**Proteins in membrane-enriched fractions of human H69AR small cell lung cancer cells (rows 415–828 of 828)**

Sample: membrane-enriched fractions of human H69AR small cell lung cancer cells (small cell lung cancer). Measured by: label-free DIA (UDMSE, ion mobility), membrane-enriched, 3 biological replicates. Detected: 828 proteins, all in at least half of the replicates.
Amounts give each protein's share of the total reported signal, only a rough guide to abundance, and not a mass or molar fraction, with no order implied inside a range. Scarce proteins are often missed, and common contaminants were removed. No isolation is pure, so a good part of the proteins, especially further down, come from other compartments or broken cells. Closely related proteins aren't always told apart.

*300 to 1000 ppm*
gene_name,accession,annotated_in
ALDH18A1,P54886,mitochondrion
ATP1A2,H0Y7C1,
ATP1B3,P54709,apical cell membrane and basolateral cell membrane
BAX,Q07812,mitochondrion and cytoplasm
CAPZA2,P47755,
CEP152,O94986,cytoplasm and cytoskeleton
CNTRL,Q7Z7A1,cytoplasm and cytoskeleton
DDOST,A0A0C4DGS1,
EIF3L,Q9Y262,cytoplasm
EIF4H,Q15056,cytoplasm and perinuclear region
EPHX1,P07099,microsome membrane and endoplasmic reticulum
EZR,P15311,apical cell membrane and cell projection
GANAB,Q14697,endoplasmic reticulum and Golgi
GEMIN5,Q8TEQ6,nucleus and nucleoplasm
HNRNPH3,P31942,nucleus
HNRNPUL2,Q1KMD3,nucleus
HSD17B12,A0A1B0GV93,
K7ERI8,K7ERI8,
KIF5B,P33176,cytoplasm and cytoskeleton
LCP1,P13796,cytoplasm and cytoskeleton
MCM2,H0Y8E6,
MCM3,P25205,nucleus and chromosome
MYH3,P11055,cytoplasm and myofibril
NAPA,M0R0Y2,
NEFM,E7ESP9,
PA2G4,Q9UQ80,cytoplasm and nucleus
PAICS,P22234,
PGD,P52209,cytoplasm
PGRMC2,O15173,membrane and nucleus
PPIAL4A,Q9Y536,cytoplasm
PPP2CA,P67775,cytoplasm and nucleus
PPP2CB,P62714,cytoplasm and nucleus
PYGB,P11216,
RALY,Q5QPM2,
RANBP1,C9JDM3,
RPL22,K7EMH1,
RUVBL1,Q9Y265,nucleus and nucleoplasm
RUVBL2,M0R0Y3,
SET,Q01105,cytoplasm and cytosol
SLC25A3,F8VVM2,
SNX2,O60749,early endosome membrane and cell projection
ST13,F6VDH7,
STOML2,Q9UJZ1,cell membrane and mitochondrion
STRAP,Q9Y3F4,cytoplasm and nucleus
TUFM,P49411,mitochondrion
U2AF2,K7ENG2,
USP14,A6NJA2,
USP5,P45974,cytoplasm and stress granule

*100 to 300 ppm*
gene,accession,annotated_in
A0A1B0GU92,A0A1B0GU92,
AARS1,P49588,cytoplasm and nucleus
ABCE1,P61221,cytoplasm and mitochondrion
ACLY,P53396,cytoplasm and cytosol
ACP1,P24666,cytoplasm
ADAR,P55265,cytoplasm and nucleus
ALYREF,E9PB61,
ANP32B,Q92688,nucleus and cytoplasm
ANXA5,P08758,
AP2A1,O95782,cell membrane and membrane
AP2A2,A0A0G2JS82,
ARF5,C9J1Z8,
ATP12A,P54707,apical cell membrane
ATP2B2,H0Y7S3,
ATP2B4,P23634,cell membrane and cell projection
ATP5F1C,P36542,mitochondrion
ATXN10,Q9UBB4,cytoplasm and perinuclear region
BAG6,A0A0G2JL47,
CACYBP,Q9HB71,nucleus and cytoplasm
CADM1,Q9BY67,cell membrane and synapse
CAND1,Q86VP6,cytoplasm and nucleus
CAPN2,P17655,cytoplasm and cell membrane
CAPRIN1,E9PLA9,
CAPZA1,P52907,cytoplasm and cytoskeleton
CAT,P04040,peroxisome
CBR1,P16152,cytoplasm
CBR3,O75828,cytoplasm
CCDC47,Q96A33,endoplasmic reticulum and rough endoplasmic reticulum membrane
CCNB3,Q8WWL7,nucleus
CCT3,P49368,cytoplasm
CCT5,E9PCA1,
CCT6A,P40227,cytoplasm
CD109,Q6YHK3,cell membrane
CD44,P16070,cell membrane and cell projection
CEP20,Q96NB1,cytoplasm and cytoskeleton
CEP350,Q5VT06,cytoplasm and cytoskeleton
CIRBP,K7ELV6,
CKAP5,Q14008,cytoplasm and cytoskeleton
CLIC4,Q9Y696,cytoplasm and cytoskeleton
CNN2,A0A087X271,
CNTNAP5,Q8WYK1,membrane
COL12A1,Q99715,secreted and extracellular space
COPB1,P53618,cytoplasm and Golgi
COPB2,P35606,cytoplasm and cytosol
COPS4,Q9BT78,cytoplasm and nucleus
COPS8,E9PGT6,
CORO1C,B4E3S0,
CPSF6,F8WJN3,
CS,O75390,mitochondrion
CSDE1,E9PLT0,
CTNNA3,Q9UI47,cytoplasm and cytoskeleton
CTNNB1,A0A2R8Y5C3,
CTNND1,C9JZR2,
CTSD,P07339,lysosome and melanosome
CUL1,Q13616,
CYB5A,P00167,endoplasmic reticulum and microsome membrane
CYB5B,H3BUX2,
CYRIB,Q9NUQ9,membrane and mitochondrion
DAZAP1,K7EK33,
DBN1,Q16643,cytoplasm and cell projection
DCTN2,Q13561,cytoplasm and cytoskeleton
DDX23,Q9BUQ8,nucleus and chromosome
DDX46,Q7L014,nucleus and cajal body
DDX50,A0A087WVC1,
DHX15,O43143,nucleus and nucleolus
DLAT,E9PEJ4,
DLC1,Q96QB1,cytoplasm and cell junction
DNAJA1,P31689,membrane and cytoplasm
DOCK10,Q96BY6,nucleus and cytoplasm
DSTN,F6RFD5,
DUT,P33316,nucleus and mitochondrion
ECH1,Q13011,mitochondrion and peroxisome
ECT2L,Q008S8,
EIF3C,Q99613,cytoplasm
EIF3CL,B5ME19,cytoplasm
EIF3M,Q7L2H7,cytoplasm
EPRS1,P07814,cytoplasm and cytosol
ERLIN1,B0QZ43,
ERLIN2,E5RHW4,
FAM49B,E5RGI7,
FKBP4,Q02790,cytoplasm and cytosol
FKBP8,Q14318,mitochondrion
FRY,Q5TBA9,cytoplasm and cytoskeleton
FTL,P02792,cytoplasmic vesicle and autophagosome
FUBP1,E9PEB5,
G6PD,P11413,cytoplasm and cytosol
GALNT13,Q8IUC8,Golgi
GALNT2,Q10471,Golgi and secreted
GARS1,P41250,cytoplasm and cell projection
GDI1,P31150,cytoplasm and Golgi
GOLGB1,Q14789,Golgi
GOT2,P00505,mitochondrion and cell membrane
GVINP1,Q7Z2Y8,cytoplasm and cytosol
H7C469,H7C469,
HAT1,O14929,nucleus and mitochondrion
HLA-A,P04439,cell membrane and endoplasmic reticulum
HLA-B,P01889,cell membrane and endoplasmic reticulum
HLA-C,P10321,cell membrane and endoplasmic reticulum
HNRNPUL1,M0R3F1,
HNRNPUL2-BSCL2,H3BQZ7,
HPRT1,P00492,cytoplasm
HRAS,P01112,cell membrane and Golgi
HSD17B4,A0A2R8YD50,
IGF2BP1,Q9NZI8,nucleus and cytoplasm
IGF2BP2,F8W930,
IGF2BP3,O00425,nucleus and cytoplasm
ITGB1,P05556,cell membrane and cell projection
KIAA1109,H3BLT5,
KIF28P,B7ZC32,mitochondrion
KPNA2,P52292,cytoplasm and nucleus
KRT8,P05787,cytoplasm and nucleus
KTN1,Q86UP2,endoplasmic reticulum
LARS1,Q9P2J5,cytoplasm
LGALS3,P17931,cytoplasm and nucleus
LONP1,K7EKE6,
LRRK2,Q5S007,cytoplasmic vesicle and perikaryon
LTA4H,P09960,cytoplasm
MARS1,P56192,cytoplasm and cytosol
MCM4,P33991,nucleus and chromosome
MCM5,B1AHB1,
MCM6,Q14566,nucleus and chromosome
MCM7,P33993,nucleus and chromosome
MED12L,Q86YW9,nucleus
MIF,P14174,secreted and cytoplasm
MSH2,A0A2R8YFH0,
MSN,P26038,cell membrane and cytoplasm
MYH1,P12882,cytoplasm and myofibril
MYH13,Q9UKX3,cytoplasm and myofibril
MYH2,Q9UKX2,cytoplasm and myofibril
MYH6,P13533,cytoplasm and myofibril
MYH7,P12883,cytoplasm and myofibril
MYH8,P13535,cytoplasm and myofibril
MYL12A,J3QRS3,
MYL12B,O14950,
MYL6,P60660,
NAP1L4,C9JZI7,
NARS1,O43776,cytoplasm
NEFH,P12036,cytoplasm and cytoskeleton
NOP2,P46087,nucleus and nucleolus
NRAS,P01111,cell membrane and Golgi
NSUN2,Q08J23,nucleus and nucleolus
NUP93,Q8N1F7,nucleus and nuclear pore complex
OTUB1,F5GYN4,
P4HA1,P13674,endoplasmic reticulum
PARK7,K7ELW0,
PCBP3,E9PFP8,
PCLO,Q9Y6V0,presynaptic active zone
PGAM2,P15259,
PGAM4,Q8N0Y7,
PIKFYVE,Q9Y2I7,endosome membrane and early endosome membrane
PIPOX,Q9P0Z9,peroxisome
PLIN4,Q96Q06,cell membrane and cytoplasm
PLOD1,Q02809,rough endoplasmic reticulum membrane
PLXNC1,O60486,membrane
POLDIP3,F8WCX5,
PPA1,Q15181,cytoplasm
PPP1R7,C9J177,
PPP6R3,Q5H9R7,cytoplasm and nucleus
PRDX3,P30048,mitochondrion and cytoplasm
PRKACA,P17612,cytoplasm and cell membrane
PRKAR2A,P13861,cytoplasm and cell membrane
PRKCSH,P14314,endoplasmic reticulum
PRMT1,E9PKG1,
PRXL2A,Q9BRX8,cytoplasm and secreted
PSAT1,Q9Y617,
PSMA5,P28066,cytoplasm and nucleus
PSMA6,G3V5Z7,
PSMA8,A0A087WYS6,
PSMB1,P20618,cytoplasm and nucleus
PSMB3,P49720,cytoplasm and nucleus
PSMB5,P28074,cytoplasm and nucleus
PSMC6,A0A087X2I1,
PSMD12,O00232,
PSMD13,A0A087WUL9,
PSMD2,Q13200,
PSMD3,O43242,
PSME3,B3KQ25,
PSPC1,Q8WXF1,nucleus and nucleolus
PTGES3,A0A087WYT3,
PTK7,Q13308,membrane and cell junction
PTPRD,P23468,membrane
PYCR1,P32322,mitochondrion
PYGM,P11217,
RAB18,Q9NP72,endoplasmic reticulum and Golgi
RAB5B,F8VUA5,
RAC1,P63000,cell membrane and melanosome
RALYL,Q86SE5,
RANBP6,O60518,cytoplasm and nucleus
RANGAP1,P46060,cytoplasm and nucleus
RBM39,G3XAC6,
RBMXL2,O75526,nucleus
RDH11,Q8TC12,endoplasmic reticulum
RDX,A0A2R8Y5S7,
RHEB,C9J931,
RNPS1,H3BTC0,
RPA1,P27694,nucleus and pml body
RPL13A,Q8J015,
RPL13AP3,Q6NVV1,
RPL17,J3QQT2,
RPL17-C18orf32,A0A0A6YYL6,
RPL18A,M0R3D6,
RPL21,M0R181,
RPL23A,K7EJV9,
RPL24,P83731,cytoplasm
RPL27,K7ELC7,
RPL5,A0A2R8Y6J3,
RPL6,Q02878,cytoplasm and cytosol
RPL9,D6RAN4,
RPN1,P04843,endoplasmic reticulum and melanosome
RPN2,P04844,endoplasmic reticulum
RPS10,P46783,cytoplasm and nucleus
RPS10P5,Q9NQ39,
RPS20,P60866,cytoplasm
SACS,Q9NZJ4,cytoplasm
SCAMP3,O14828,membrane
SCARB1,Q8WTV0,cell membrane and membrane
SCCPDH,Q8NBX0,
SDHA,P31040,mitochondrion
SETSIP,A0A087X027,
SF3A1,Q15459,nucleus
SF3B1,O75533,nucleus
SF3B2,E9PPJ0,
SFXN1,D6RDG7,
SIPA1L1,O43166,cytoplasm and cytoskeleton
SNRPA1,P09661,nucleus
SNRPD3,P62318,cytoplasm and cytosol
SPTAN1,Q13813,cytoplasm and cytoskeleton
SPTB,P11277,cytoplasm and cytoskeleton
SRI,P30626,cytoplasm and sarcoplasmic reticulum membrane
SRP14,P37108,cytoplasm
SRP72,O76094,cytoplasm and endoplasmic reticulum
SSRP1,Q08945,nucleus and nucleolus
ST13P5,Q8NFI4,cytoplasm
STRBP,Q96SI9,cytoplasm
SYNRG,Q9UMZ2,cytoplasm and Golgi
TAF15,A0A075B7D9,
TALDO1,F2Z393,
TARDBP,A0A087WX29,
TBCD,J3KR97,
TCP1,E7ERF2,
TLN2,Q9Y4G6,cytoplasm and cell junction
TMT1A,Q9H8H3,lipid droplet and endoplasmic reticulum
TMX1,Q9H3N1,endoplasmic reticulum and mitochondrion
TMX3,B4DIE3,
TNPO1,Q92973,cytoplasm and nucleus
TNPO2,O14787,cytoplasm and nucleus
TOGARAM1,Q9Y4F4,cell projection and cilium
TOMM22,Q9NS69,mitochondrion
TOMM40,O96008,mitochondrion
TPM3,P06753,cytoplasm and cytoskeleton
TRA2B,P62995,nucleus
TSFM,F8VS27,
TTC16,Q8NEE8,
UBE2NL,Q5JXB2,
UCHL1,P09936,cytoplasm and endoplasmic reticulum
UGGT1,Q9NYU2,endoplasmic reticulum
UGGT2,Q9NYU1,endoplasmic reticulum
UQCRC2,P22695,mitochondrion
VAT1,Q99536,cytoplasm and mitochondrion
VPS26A,O75436,cytoplasm and endosome membrane
VSNL1,P62760,
WDR1,O75083,cytoplasm and cytoskeleton
XPOT,O43592,nucleus and cytoplasm
ZGRF1,Q86YA3,nucleus
ZNF227,Q86WZ6,nucleus

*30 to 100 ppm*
gene,protein_id,annotated_in
ABCF2,Q9UG63,
ACAT1,P24752,mitochondrion
ACSL3,O95573,mitochondrion and peroxisome
ACSL4,O60488,mitochondrion and peroxisome
ACTR2,P61160,cytoplasm and cytoskeleton
AHSA1,H0YJG7,
ANXA7,P20073,
APP,H7C0V9,
ARCN1,B0YIW6,
ARHGEF12,Q9NZN5,cytoplasm and membrane
ATP1A4,Q13733,cell membrane
ATP4A,P20648,apical cell membrane
ATP6V1A,P38606,cytoplasm and cytosol
B4DEV8,B4DEV8,
CALD1,Q05682,cytoplasm and cytoskeleton
CARS1,P49589,cytoplasm
CCT6B,Q92526,cytoplasm
CLEC18A,F8W692,
CLEC18B,A0A087WT46,
CLEC18C,F5H550,
CTNNA2,P26232,cell membrane and cytoplasm
DDX21,Q9NR30,nucleus and nucleolus
E7EVH7,E7EVH7,
EEF1E1,H0YAL7,
EEF1E1-BLOC1S5,C9J1V9,
EFHD2,H0Y4Y4,
EIF2B1,Q14232,cytoplasm and cytosol
EIF3G,K7EL20,
EIF3K,K7ES31,
EIF4G3,O43432,
EPRS,V9GYZ6,
FH,P07954,mitochondrion and cytoplasm
GOLIM4,O00461,Golgi and endosome membrane
GORASP2,Q9H8Y8,Golgi and endoplasmic reticulum
GRB2,P62993,nucleus and cytoplasm
H0YIN7,H0YIN7,
HADHB,B5MD38,
HMOX2,A0A087WT44,
HSPE1,P61604,mitochondrion
IGF2R,P11717,Golgi and endosome membrane
ITGA2,P17301,membrane
KHDRBS1,Q07666,nucleus and cytoplasm
KLC1,G3V3H3,
KRT18,P05783,nucleus and cytoplasm
LARS,A0A087WXY1,
MARS,H0YHV5,
MAT2A,P31153,
MYL6B,F8W1I5,
MYL9,P24844,cytoplasm and cytoskeleton
NCBP1,Q09161,nucleus and cytoplasm
NIFK,Q9BYG3,nucleus and nucleolus
NOP56,H0YDU4,
NUDT21,H3BND3,
NUDT5,A6NCQ0,
NUP205,Q92621,nucleus and nuclear pore complex
PACSIN2,A0A0U1RR22,
PAIP1,D6REB4,
PDCD6,A0A024QZ42,
PPP1CA,E9PMD7,
PPP1CB,P62140,cytoplasm and nucleus
PRKAR2B,P31323,cytoplasm and cell membrane
PRPF4,O43172,nucleus
PSMA1,P25786,cytoplasm and nucleus
PSMA2,A0A024RA52,
PSMC1,P62191,cytoplasm and nucleus
PSME4,Q14997,cytoplasm and cytosol
PTPN1,P18031,endoplasmic reticulum
PUF60,H0YEM1,
RAB23,Q9ULC3,cell membrane and cytoplasm
RPS25,P62851,cytoplasm
RPS27,P42677,cytoplasm and nucleus
RPS27L,C9JLI6,
RPS3A,D6RED7,
SCAND3,Q6R2W3,nucleus
SNRNP70,P08621,nucleus and nucleoplasm
SNX1,H0YK42,
SRP68,Q9UHB9,cytoplasm and nucleus
SRSF10,Q5JRI1,
SRSF12,Q8WXF0,nucleus
SSB,P05455,nucleus
STX7,O15400,early endosome membrane
TAGLN3,C9J5W6,
TOMM70,O94826,mitochondrion
TPD52L2,A0A087WYR3,
TPM1,A0A0S2Z4G6,
TPM2,P07951,cytoplasm and cytoskeleton
TPM4,P67936,cytoplasm and cytoskeleton
TXNDC5,Q8NBS9,endoplasmic reticulum
TXNRD1,A0A087WSY9,
UBQLN1,Q9UMX0,cytoplasm and nucleus
UBQLN2,Q9UHD9,cytoplasm and nucleus
UQCRC1,P31930,mitochondrion
VAPB,O95292,endoplasmic reticulum
VDAC3,Q9Y277,mitochondrion and membrane
ZBED9,A0A140T9Y6,

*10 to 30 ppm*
gene,accession
ACTR1A,R4GMT0
CYRIA,Q9H0Q0
MLEC,F5H1S8
NAPB,A0A087WZQ7
NUP62,P37198
PPA2,Q9H2U2